Title: Danio rerio exoc8 Exocyst complex component 8 [A4IG64]

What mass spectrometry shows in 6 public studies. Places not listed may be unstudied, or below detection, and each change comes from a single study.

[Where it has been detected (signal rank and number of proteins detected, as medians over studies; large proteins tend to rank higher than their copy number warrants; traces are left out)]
• sperm  rank 890 of 4700 (1 study)
• ventricle  rank 960 of 5000 (1 study)
• atrium  rank 1200 of 5300 (1 study)
• larval trunk  rank 2800 of 5700 (1 study)
• liver  rank 2900 of 5200 (1 study)
• embryo  rank 3700 of 7700 (1 study)
• larva  rank 4100 of 6000 (1 study)